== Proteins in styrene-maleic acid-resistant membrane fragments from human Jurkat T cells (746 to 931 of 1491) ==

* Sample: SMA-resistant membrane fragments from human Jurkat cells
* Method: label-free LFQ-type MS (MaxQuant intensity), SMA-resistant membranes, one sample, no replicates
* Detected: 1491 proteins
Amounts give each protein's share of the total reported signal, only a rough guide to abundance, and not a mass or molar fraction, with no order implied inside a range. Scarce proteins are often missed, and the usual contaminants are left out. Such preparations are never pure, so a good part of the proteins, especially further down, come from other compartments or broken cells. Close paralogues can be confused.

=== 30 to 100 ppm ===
{"Gene name": "ABCE1", "Protein id": "P61221", "Description": "ATP-binding cassette sub-family E member 1", "Usual location": "cytoplasm and mitochondrion"}
{"Gene name": "ACACA", "Protein id": "Q13085", "Description": "Acetyl-CoA carboxylase 1", "Usual location": "cytoplasm and cytosol"}
{"Gene name": "ACIN1", "Protein id": "Q9UKV3", "Description": "Apoptotic chromatin condensation inducer in the nucleus", "Usual location": "nucleus and nucleoplasm"}
{"Gene name": "ACP1", "Protein id": "P24666", "Description": "Low molecular weight phosphotyrosine protein phosphatase", "Usual location": "cytoplasm"}
{"Gene name": "AP2A1", "Protein id": "O95782", "Description": "AP-2 complex subunit alpha-1", "Usual location": "cell membrane and membrane"}
{"Gene name": "AP2B1", "Protein id": "P63010", "Description": "AP-2 complex subunit beta", "Usual location": "cell membrane and membrane"}
{"Gene name": "APEH", "Protein id": "P13798", "Description": "Acylamino-acid-releasing enzyme", "Usual location": "cytoplasm"}
{"Gene name": "APEX1", "Protein id": "P27695", "Description": "DNA repair nuclease/redox regulator APEX1", "Usual location": "nucleus and nucleolus"}
{"Gene name": "ARHGEF1", "Protein id": "Q92888", "Description": "Rho guanine nucleotide exchange factor 1", "Usual location": "cytoplasm and membrane"}
{"Gene name": "ATAD3A", "Protein id": "Q9NVI7", "Description": "ATPase family AAA domain-containing protein 3A", "Usual location": "mitochondrion"}
{"Gene name": "B4DE59", "Protein id": "B4DE59", "Description": "cDNA FLJ60424, highly similar to Junction plakoglobin", "Usual location": ""}
{"Gene name": "BTF3L4", "Protein id": "Q96K17", "Description": "Transcription factor BTF3 homolog 4", "Usual location": ""}
{"Gene name": "CACYBP", "Protein id": "Q9HB71", "Description": "Calcyclin-binding protein", "Usual location": "nucleus and cytoplasm"}
{"Gene name": "CAPN1", "Protein id": "P07384", "Description": "Calpain-1 catalytic subunit", "Usual location": "cytoplasm and cell membrane"}
{"Gene name": "CD247", "Protein id": "P20963", "Description": "T-cell surface glycoprotein CD3 zeta chain", "Usual location": "cell membrane"}
{"Gene name": "CD3D", "Protein id": "P04234", "Description": "T-cell surface glycoprotein CD3 delta chain", "Usual location": "cell membrane"}
{"Gene name": "CENPF", "Protein id": "P49454", "Description": "Centromere protein F", "Usual location": "cytoplasm and perinuclear region"}
{"Gene name": "CHMP2A", "Protein id": "O43633", "Description": "Charged multivesicular body protein 2a", "Usual location": "late endosome membrane and nucleus"}
{"Gene name": "CHMP5", "Protein id": "Q9NZZ3", "Description": "Charged multivesicular body protein 5", "Usual location": "cytoplasm and cytosol"}
{"Gene name": "CLINT1", "Protein id": "Q14677", "Description": "Clathrin interactor 1", "Usual location": "cytoplasm and perinuclear region"}
{"Gene name": "COPA", "Protein id": "P53621", "Description": "Coatomer subunit alpha", "Usual location": "cytoplasm and Golgi"}
{"Gene name": "CPSF6", "Protein id": "Q16630", "Description": "Cleavage and polyadenylation specificity factor subunit 6", "Usual location": "nucleus and nucleoplasm"}
{"Gene name": "DAZAP1", "Protein id": "Q96EP5", "Description": "DAZ-associated protein 1", "Usual location": "cytoplasm and nucleus"}
{"Gene name": "DDX1", "Protein id": "Q92499", "Description": "ATP-dependent RNA helicase DDX1", "Usual location": "nucleus and cytoplasm"}
{"Gene name": "DMBT1", "Protein id": "Q9UGM3", "Description": "Scavenger receptor cysteine-rich domain-containing protein DMBT1", "Usual location": "secreted"}
{"Gene name": "DNAJC19", "Protein id": "Q96DA6", "Description": "Mitochondrial import inner membrane translocase subunit TIM14", "Usual location": "mitochondrion"}
{"Gene name": "DNM2", "Protein id": "P50570", "Description": "Dynamin-2", "Usual location": "cytoplasm and cytoskeleton"}
{"Gene name": "DSTN", "Protein id": "P60981", "Description": "Destrin", "Usual location": ""}
{"Gene name": "EIF4A3", "Protein id": "P38919", "Description": "Eukaryotic initiation factor 4A-III", "Usual location": "nucleus and cytoplasm"}
{"Gene name": "EIF4G1", "Protein id": "Q04637", "Description": "Eukaryotic translation initiation factor 4 gamma 1", "Usual location": "cytoplasm and nucleus"}
{"Gene name": "EVL", "Protein id": "Q9UI08", "Description": "Ena/VASP-like protein", "Usual location": "cytoplasm and cytoskeleton"}
{"Gene name": "EWSR1", "Protein id": "Q01844", "Description": "RNA-binding protein EWS", "Usual location": "nucleus and cytoplasm"}
{"Gene name": "FAH", "Protein id": "P16930", "Description": "Fumarylacetoacetase", "Usual location": ""}
{"Gene name": "G6PD", "Protein id": "P11413", "Description": "Glucose-6-phosphate 1-dehydrogenase", "Usual location": "cytoplasm and cytosol"}
{"Gene name": "GNG2", "Protein id": "P59768", "Description": "Guanine nucleotide-binding protein G(I)/G(S)/G(O) subunit gamma-2", "Usual location": "cell membrane"}
{"Gene name": "GOT2", "Protein id": "P00505", "Description": "Aspartate aminotransferase, mitochondrial", "Usual location": "mitochondrion and cell membrane"}
{"Gene name": "HADHA", "Protein id": "P40939", "Description": "Trifunctional enzyme subunit alpha, mitochondrial", "Usual location": "mitochondrion"}
{"Gene name": "HCFC1", "Protein id": "A6NEM2", "Description": "Host cell factor 1", "Usual location": ""}
{"Gene name": "HMGA1", "Protein id": "P17096", "Description": "High mobility group protein HMG-I/HMG-Y", "Usual location": "nucleus and chromosome"}
{"Gene name": "IGF2R", "Protein id": "P11717", "Description": "Cation-independent mannose-6-phosphate receptor", "Usual location": "Golgi and endosome membrane"}
{"Gene name": "ITGB2", "Protein id": "P05107", "Description": "Integrin beta-2", "Usual location": "cell membrane and membrane raft"}
{"Gene name": "KIDINS220", "Protein id": "Q9ULH0", "Description": "Kinase D-interacting substrate of 220 kDa", "Usual location": "membrane and late endosome"}
{"Gene name": "LAMP2", "Protein id": "P13473", "Description": "Lysosome-associated membrane glycoprotein 2", "Usual location": "lysosome and endosome membrane"}
{"Gene name": "LETM1", "Protein id": "O95202", "Description": "Mitochondrial proton/calcium exchanger protein", "Usual location": "mitochondrion"}
{"Gene name": "M6PR", "Protein id": "P20645", "Description": "Cation-dependent mannose-6-phosphate receptor", "Usual location": "lysosome"}
{"Gene name": "MARCKSL1", "Protein id": "P49006", "Description": "MARCKS-related protein", "Usual location": "cytoplasm and cytoskeleton"}
{"Gene name": "MYO18A", "Protein id": "Q92614", "Description": "Unconventional myosin-XVIIIa", "Usual location": "Golgi and cytoplasm"}
{"Gene name": "NCCRP1", "Protein id": "Q6ZVX7", "Description": "F-box only protein 50", "Usual location": "cytoplasm"}
{"Gene name": "NOP58", "Protein id": "Q9Y2X3", "Description": "Nucleolar protein 58", "Usual location": "nucleus and nucleolus"}
{"Gene name": "NSF", "Protein id": "P46459", "Description": "Vesicle-fusing ATPase", "Usual location": "cytoplasm"}
{"Gene name": "PCM1", "Protein id": "Q15154", "Description": "Pericentriolar material 1 protein", "Usual location": "cytoplasm and cytoskeleton"}
{"Gene name": "PHF5A", "Protein id": "Q7RTV0", "Description": "PHD finger-like domain-containing protein 5A", "Usual location": "nucleus"}
{"Gene name": "PIN1", "Protein id": "Q13526", "Description": "Peptidyl-prolyl cis-trans isomerase NIMA-interacting 1", "Usual location": "nucleus and cytoplasm"}
{"Gene name": "POMP", "Protein id": "Q9Y244", "Description": "Proteasome maturation protein", "Usual location": "cytoplasm and cytosol"}
{"Gene name": "PPA1", "Protein id": "Q15181", "Description": "Inorganic pyrophosphatase", "Usual location": "cytoplasm"}
{"Gene name": "PPP2CA", "Protein id": "P67775", "Description": "Serine/threonine-protein phosphatase 2A catalytic subunit alpha isoform", "Usual location": "cytoplasm and nucleus"}
{"Gene name": "PRAF2", "Protein id": "O60831", "Description": "PRA1 family protein 2", "Usual location": "endosome membrane"}
{"Gene name": "PRDX4", "Protein id": "Q13162", "Description": "Peroxiredoxin-4", "Usual location": "cytoplasm and endoplasmic reticulum"}
{"Gene name": "PRKAR1A", "Protein id": "P10644", "Description": "cAMP-dependent protein kinase type I-alpha regulatory subunit", "Usual location": "cell membrane"}
{"Gene name": "PRKCA", "Protein id": "P17252", "Description": "Protein kinase C alpha type", "Usual location": "cytoplasm and cell membrane"}
{"Gene name": "PSMB6", "Protein id": "P28072", "Description": "Proteasome subunit beta type-6", "Usual location": "cytoplasm and nucleus"}
{"Gene name": "PSME1", "Protein id": "Q06323", "Description": "Proteasome activator complex subunit 1", "Usual location": ""}
{"Gene name": "PSME2", "Protein id": "Q9UL46", "Description": "Proteasome activator complex subunit 2", "Usual location": ""}
{"Gene name": "RANBP10", "Protein id": "Q6VN20", "Description": "Ran-binding protein 10", "Usual location": "cytoplasm and cytosol"}
{"Gene name": "RUVBL1", "Protein id": "Q9Y265", "Description": "RuvB-like 1", "Usual location": "nucleus and nucleoplasm"}
{"Gene name": "SAFB", "Protein id": "Q15424", "Description": "Scaffold attachment factor B1", "Usual location": "nucleus"}
{"Gene name": "SARNP", "Protein id": "P82979", "Description": "SAP domain-containing ribonucleoprotein", "Usual location": "nucleus"}
{"Gene name": "SCAMP3", "Protein id": "O14828", "Description": "Secretory carrier-associated membrane protein 3", "Usual location": "membrane"}
{"Gene name": "SDHA", "Protein id": "P31040", "Description": "Succinate dehydrogenase [ubiquinone] flavoprotein subunit, mitochondrial", "Usual location": "mitochondrion"}
{"Gene name": "SF3B3", "Protein id": "Q15393", "Description": "Splicing factor 3B subunit 3", "Usual location": "nucleus"}
{"Gene name": "SFN", "Protein id": "P31947", "Description": "14-3-3 protein sigma", "Usual location": "cytoplasm and nucleus"}
{"Gene name": "SIRPB1/SIRPA", "Protein id": "Q5TFQ8", "Description": "Signal-regulatory protein beta-1 isoform 3", "Usual location": "membrane"}
{"Gene name": "SLC7A1", "Protein id": "P30825", "Description": "High affinity cationic amino acid transporter 1", "Usual location": "cell membrane"}
{"Gene name": "SMARCA5", "Protein id": "O60264", "Description": "SWI/SNF-related matrix-associated actin-dependent regulator of chromatin subfamily A member 5", "Usual location": "nucleus and chromosome"}
{"Gene name": "SNRPB/SNRPN", "Protein id": "P14678", "Description": "Small nuclear ribonucleoprotein-associated proteins B and B'", "Usual location": "cytoplasm and cytosol"}
{"Gene name": "SNRPF", "Protein id": "P62306", "Description": "Small nuclear ribonucleoprotein F", "Usual location": "cytoplasm and cytosol"}
{"Gene name": "SNU13", "Protein id": "P55769", "Description": "NHP2-like protein 1", "Usual location": "nucleus and nucleolus"}
{"Gene name": "SRP9", "Protein id": "P49458", "Description": "Signal recognition particle 9 kDa protein", "Usual location": "cytoplasm"}
{"Gene name": "SRSF5", "Protein id": "Q13243", "Description": "Serine/arginine-rich splicing factor 5", "Usual location": "nucleus"}
{"Gene name": "STK26", "Protein id": "Q9P289", "Description": "Serine/threonine-protein kinase 26", "Usual location": "cytoplasm and Golgi"}
{"Gene name": "TMCO1", "Protein id": "Q9UM00", "Description": "Calcium load-activated calcium channel", "Usual location": "endoplasmic reticulum and Golgi"}
{"Gene name": "TOMM22", "Protein id": "Q9NS69", "Description": "Mitochondrial import receptor subunit TOM22 homolog", "Usual location": "mitochondrion"}
{"Gene name": "TOMM6", "Protein id": "Q96B49", "Description": "Mitochondrial import receptor subunit TOM6 homolog", "Usual location": "mitochondrion"}
{"Gene name": "TOP1", "Protein id": "P11387", "Description": "DNA topoisomerase 1", "Usual location": "nucleus and nucleolus"}
{"Gene name": "TPD52", "Protein id": "P55327", "Description": "Tumor protein D52", "Usual location": ""}
{"Gene name": "TPR", "Protein id": "P12270", "Description": "Nucleoprotein TPR", "Usual location": "nucleus and nuclear pore complex"}
{"Gene name": "TRMT112", "Protein id": "Q9UI30", "Description": "Multifunctional methyltransferase subunit TRM112-like protein", "Usual location": "nucleus and nucleoplasm"}
{"Gene name": "TXNDC5", "Protein id": "Q8NBS9", "Description": "Thioredoxin domain-containing protein 5", "Usual location": "endoplasmic reticulum"}
{"Gene name": "VAV1", "Protein id": "P15498", "Description": "Proto-oncogene vav", "Usual location": ""}
{"Gene name": "VTA1", "Protein id": "Q9NP79", "Description": "Vacuolar protein sorting-associated protein VTA1 homolog", "Usual location": "cytoplasm and endosome membrane"}
{"Gene name": "ZG16B", "Protein id": "Q96DA0", "Description": "Pancreatic adenocarcinoma up-regulated factor", "Usual location": "secreted and cytoplasm"}

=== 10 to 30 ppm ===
{"Gene": "A0A7S5C533", "Protein id": "A0A7S5C533", "Name": "IGH c3867_heavy_IGHV3-7_IGHD3-10_IGHJ6", "Usual location": ""}
{"Gene": "A8K6Q8", "Protein id": "A8K6Q8", "Name": "Transferrin receptor protein 1", "Usual location": ""}
{"Gene": "ABI1", "Protein id": "Q8IZP0", "Name": "Abl interactor 1", "Usual location": "cytoplasm and nucleus"}
{"Gene": "ACSL3", "Protein id": "O95573", "Name": "Fatty acid CoA ligase Acsl3", "Usual location": "mitochondrion and peroxisome"}
{"Gene": "AHNAK", "Protein id": "Q09666", "Name": "Neuroblast differentiation-associated protein AHNAK", "Usual location": "nucleus"}
{"Gene": "ANXA11", "Protein id": "Q6ICS0", "Name": "Annexin", "Usual location": ""}
{"Gene": "AP2M1", "Protein id": "Q96CW1", "Name": "AP-2 complex subunit mu", "Usual location": "cell membrane and membrane"}
{"Gene": "APMAP", "Protein id": "Q9HDC9", "Name": "Adipocyte plasma membrane-associated protein", "Usual location": "membrane"}
{"Gene": "ARHGEF2", "Protein id": "Q92974", "Name": "Rho guanine nucleotide exchange factor 2", "Usual location": "cytoplasm and cytoskeleton"}
{"Gene": "ARMT1", "Protein id": "Q9H993", "Name": "Damage-control phosphatase ARMT1", "Usual location": ""}
{"Gene": "ATP5F1C", "Protein id": "P36542", "Name": "ATP synthase F(1) complex subunit gamma, mitochondrial", "Usual location": "mitochondrion"}
{"Gene": "ATP5MK", "Protein id": "Q96IX5", "Name": "ATP synthase F(0) complex subunit k, mitochondrial", "Usual location": "mitochondrion"}
{"Gene": "ATP6V1A", "Protein id": "P38606", "Name": "V-type proton ATPase catalytic subunit A", "Usual location": "cytoplasm and cytosol"}
{"Gene": "CAPZA2", "Protein id": "P47755", "Name": "F-actin-capping protein subunit alpha-2", "Usual location": ""}
{"Gene": "CCAR2", "Protein id": "Q8N163", "Name": "Cell cycle and apoptosis regulator protein 2", "Usual location": "nucleus and cytoplasm"}
{"Gene": "CD82", "Protein id": "P27701", "Name": "CD82 antigen", "Usual location": "cell membrane and cytoplasmic vesicle"}
{"Gene": "CDK6", "Protein id": "Q00534", "Name": "Cyclin-dependent kinase 6", "Usual location": "cytoplasm and nucleus"}
{"Gene": "CDO1", "Protein id": "Q16878", "Name": "Cysteine dioxygenase type 1", "Usual location": ""}
{"Gene": "DAD1", "Protein id": "P61803", "Name": "Dolichyl-diphosphooligosaccharide--protein glycosyltransferase subunit DAD1", "Usual location": "endoplasmic reticulum"}
{"Gene": "DNAJC13", "Protein id": "O75165", "Name": "DnaJ homolog subfamily C member 13", "Usual location": "early endosome and early endosome membrane"}
{"Gene": "DNAJC5", "Protein id": "Q9H3Z4", "Name": "DnaJ homolog subfamily C member 5", "Usual location": "cytoplasm and cytosol"}
{"Gene": "DNASE1L1", "Protein id": "P49184", "Name": "Deoxyribonuclease-1-like 1", "Usual location": "endoplasmic reticulum"}
{"Gene": "DUT", "Protein id": "P33316", "Name": "Deoxyuridine 5'-triphosphate nucleotidohydrolase, mitochondrial", "Usual location": "nucleus and mitochondrion"}
{"Gene": "EDF1", "Protein id": "O60869", "Name": "Endothelial differentiation-related factor 1", "Usual location": "cytoplasm and nucleus"}
{"Gene": "EFHD2", "Protein id": "Q96C19", "Name": "EF-hand domain-containing protein D2", "Usual location": "membrane raft"}
{"Gene": "EIF3I", "Protein id": "Q13347", "Name": "Eukaryotic translation initiation factor 3 subunit I", "Usual location": "cytoplasm"}
{"Gene": "EIF3M", "Protein id": "Q7L2H7", "Name": "Eukaryotic translation initiation factor 3 subunit M", "Usual location": "cytoplasm"}
{"Gene": "ELAVL1", "Protein id": "Q15717", "Name": "ELAV-like protein 1", "Usual location": "cytoplasm and nucleus"}
{"Gene": "EPB41L2", "Protein id": "O43491", "Name": "Band 4.1-like protein 2", "Usual location": "cytoplasm and cytoskeleton"}
{"Gene": "FAF2", "Protein id": "Q96CS3", "Name": "FAS-associated factor 2", "Usual location": "cytoplasm and lipid droplet"}
{"Gene": "FAM162A", "Protein id": "Q96A26", "Name": "Protein FAM162A", "Usual location": "mitochondrion"}
{"Gene": "FBL", "Protein id": "P22087", "Name": "rRNA 2'-O-methyltransferase fibrillarin", "Usual location": "nucleus and nucleolus"}
{"Gene": "FDFT1", "Protein id": "P37268", "Name": "Squalene synthase", "Usual location": "endoplasmic reticulum"}
{"Gene": "FMNL1", "Protein id": "O95466", "Name": "Formin-like protein 1", "Usual location": "cytoplasm and cell membrane"}
{"Gene": "GGH", "Protein id": "Q92820", "Name": "Gamma-glutamyl hydrolase", "Usual location": "secreted and extracellular space"}
{"Gene": "GRHPR", "Protein id": "Q9UBQ7", "Name": "Glyoxylate reductase/hydroxypyruvate reductase", "Usual location": ""}
{"Gene": "GYPC", "Protein id": "P04921", "Name": "Glycophorin-C", "Usual location": "cell membrane"}
{"Gene": "H1-10", "Protein id": "Q92522", "Name": "Histone H1.10", "Usual location": "nucleus and chromosome"}
{"Gene": "HDAC1", "Protein id": "Q13547", "Name": "Histone deacetylase 1", "Usual location": "nucleus"}
{"Gene": "HDGF", "Protein id": "P51858", "Name": "Hepatoma-derived growth factor", "Usual location": "nucleus and cytoplasm"}
{"Gene": "HEL-S-273", "Protein id": "V9HW25", "Name": "Epididymis secretory protein Li 273", "Usual location": ""}
{"Gene": "HSPA2", "Protein id": "P54652", "Name": "Heat shock-related 70 kDa protein 2", "Usual location": "cytoplasm and cytoskeleton"}
{"Gene": "IGF2BP1", "Protein id": "Q9NZI8", "Name": "Insulin-like growth factor 2 mRNA-binding protein 1", "Usual location": "nucleus and cytoplasm"}
{"Gene": "ITGA5", "Protein id": "P08648", "Name": "Integrin alpha-5", "Usual location": "cell membrane and cell junction"}
{"Gene": "ITM2A", "Protein id": "O43736", "Name": "Integral membrane protein 2A", "Usual location": "membrane"}
{"Gene": "KPNA2", "Protein id": "P52292", "Name": "Importin subunit alpha-1", "Usual location": "cytoplasm and nucleus"}
{"Gene": "KTN1", "Protein id": "Q86UP2", "Name": "Kinectin", "Usual location": "endoplasmic reticulum"}
{"Gene": "LASP1", "Protein id": "Q14847", "Name": "LIM and SH3 domain protein 1", "Usual location": "cytoplasm and cell cortex"}
{"Gene": "LMNA", "Protein id": "P02545", "Name": "Prelamin-A/C", "Usual location": "nucleus and nucleoplasm"}
{"Gene": "LNPEP", "Protein id": "Q9UIQ6", "Name": "Leucyl-cystinyl aminopeptidase", "Usual location": "cell membrane and secreted"}
{"Gene": "LRPPRC", "Protein id": "P42704", "Name": "Leucine-rich PPR motif-containing protein, mitochondrial", "Usual location": "mitochondrion and nucleus"}
{"Gene": "LRRFIP1", "Protein id": "Q32MZ4", "Name": "Leucine-rich repeat flightless-interacting protein 1", "Usual location": "nucleus and cytoplasm"}
{"Gene": "LUC7L2", "Protein id": "Q9Y383", "Name": "Putative RNA-binding protein Luc7-like 2", "Usual location": "nucleus and nucleoplasm"}
{"Gene": "MAP4", "Protein id": "P27816", "Name": "Microtubule-associated protein 4", "Usual location": "cytoplasm and cytoskeleton"}
{"Gene": "MARS1", "Protein id": "P56192", "Name": "Methionine--tRNA ligase, cytoplasmic", "Usual location": "cytoplasm and cytosol"}
{"Gene": "MBOAT1", "Protein id": "Q6ZNC8", "Name": "Membrane-bound glycerophospholipid O-acyltransferase 1", "Usual location": "endoplasmic reticulum"}
{"Gene": "ME2", "Protein id": "P23368", "Name": "NAD-dependent malic enzyme, mitochondrial", "Usual location": "mitochondrion"}
{"Gene": "MELTF", "Protein id": "P08582", "Name": "Melanotransferrin", "Usual location": "cell membrane"}
{"Gene": "MTX2", "Protein id": "O75431", "Name": "Metaxin-2", "Usual location": "mitochondrion"}
{"Gene": "NDUFS7", "Protein id": "O75251", "Name": "NADH dehydrogenase [ubiquinone] iron-sulfur protein 7, mitochondrial", "Usual location": "mitochondrion"}
{"Gene": "NEDD8", "Protein id": "Q15843", "Name": "Ubiquitin-like protein NEDD8", "Usual location": "nucleus"}
{"Gene": "NOLC1", "Protein id": "Q14978", "Name": "Nucleolar and coiled-body phosphoprotein 1", "Usual location": "nucleus and nucleolus"}
{"Gene": "NUDT1", "Protein id": "P36639", "Name": "Oxidized purine nucleoside triphosphate hydrolase", "Usual location": "cytoplasm and cytosol"}
{"Gene": "NUDT5", "Protein id": "Q9UKK9", "Name": "ADP-sugar pyrophosphatase", "Usual location": "nucleus"}
{"Gene": "PDIA4", "Protein id": "P13667", "Name": "Protein disulfide-isomerase A4", "Usual location": "endoplasmic reticulum and melanosome"}
{"Gene": "PGLS", "Protein id": "O95336", "Name": "6-phosphogluconolactonase", "Usual location": "cytoplasm"}
{"Gene": "PHGDH", "Protein id": "O43175", "Name": "D-3-phosphoglycerate dehydrogenase", "Usual location": ""}
{"Gene": "PPL", "Protein id": "O60437", "Name": "Periplakin", "Usual location": "cell junction and desmosome"}
{"Gene": "PRDX3", "Protein id": "P30048", "Name": "Thioredoxin-dependent peroxide reductase, mitochondrial", "Usual location": "mitochondrion and cytoplasm"}
{"Gene": "PSMB3", "Protein id": "P49720", "Name": "Proteasome subunit beta type-3", "Usual location": "cytoplasm and nucleus"}
{"Gene": "PTK7", "Protein id": "Q13308", "Name": "Inactive tyrosine-protein kinase 7", "Usual location": "membrane and cell junction"}
{"Gene": "RBM14", "Protein id": "Q96PK6", "Name": "RNA-binding protein 14", "Usual location": "nucleus and nucleolus"}
{"Gene": "RBM3", "Protein id": "P98179", "Name": "RNA-binding protein 3", "Usual location": "nucleus and cytoplasm"}
{"Gene": "RBM39", "Protein id": "Q14498", "Name": "RNA-binding protein 39", "Usual location": "nucleus"}
{"Gene": "RNASEH2C", "Protein id": "Q8TDP1", "Name": "Ribonuclease H2 subunit C", "Usual location": "nucleus"}
{"Gene": "RPS15", "Protein id": "P62841", "Name": "Small ribosomal subunit protein uS19", "Usual location": "cytoplasm"}
{"Gene": "SEPTIN1", "Protein id": "Q8WYJ6", "Name": "Septin-1", "Usual location": "cytoplasm and cytoskeleton"}
{"Gene": "SEPTIN2", "Protein id": "Q15019", "Name": "Septin-2", "Usual location": "cytoplasm and cytoskeleton"}
{"Gene": "SERPINB7", "Protein id": "O75635", "Name": "Serpin B7", "Usual location": "cytoplasm"}
{"Gene": "SLC12A7", "Protein id": "Q9Y666", "Name": "Solute carrier family 12 member 7", "Usual location": "cell membrane"}
{"Gene": "SMARCC1", "Protein id": "Q92922", "Name": "SWI/SNF complex subunit SMARCC1", "Usual location": "nucleus and cytoplasm"}
{"Gene": "SNRPA1", "Protein id": "P09661", "Name": "U2 small nuclear ribonucleoprotein A'", "Usual location": "nucleus"}
{"Gene": "SOAT1", "Protein id": "P35610", "Name": "Sterol O-acyltransferase 1", "Usual location": "endoplasmic reticulum"}
{"Gene": "SSR1", "Protein id": "P43307", "Name": "Translocon-associated protein subunit alpha", "Usual location": "endoplasmic reticulum"}
{"Gene": "STX12", "Protein id": "Q86Y82", "Name": "Syntaxin-12", "Usual location": "endosome membrane and Golgi"}
{"Gene": "STX7", "Protein id": "O15400", "Name": "Syntaxin-7", "Usual location": "early endosome membrane"}
{"Gene": "TMEM245", "Protein id": "Q9H330", "Name": "Transmembrane protein 245", "Usual location": "membrane"}
{"Gene": "TMEM43", "Protein id": "Q9BTV4", "Name": "Transmembrane protein 43", "Usual location": "endoplasmic reticulum and nucleus"}
{"Gene": "TPM2", "Protein id": "A7XZE4", "Name": "Beta tropomyosin isoform", "Usual location": ""}
{"Gene": "TPP2", "Protein id": "P29144", "Name": "Tripeptidyl-peptidase 2", "Usual location": "cytoplasm and nucleus"}
{"Gene": "UBE2N/UBE2NL", "Protein id": "P61088", "Name": "Ubiquitin-conjugating enzyme E2 N", "Usual location": "nucleus and cytoplasm"}
{"Gene": "UBQLN1", "Protein id": "Q9UMX0", "Name": "Ubiquilin-1", "Usual location": "cytoplasm and nucleus"}
{"Gene": "VARS1", "Protein id": "P26640", "Name": "Valine--tRNA ligase", "Usual location": ""}
{"Gene": "XPNPEP1", "Protein id": "Q9NQW7", "Name": "Xaa-Pro aminopeptidase 1", "Usual location": "cytoplasm and cytosol"}
{"Gene": "YWHAB", "Protein id": "P31946", "Name": "14-3-3 protein beta/alpha", "Usual location": "cytoplasm and melanosome"}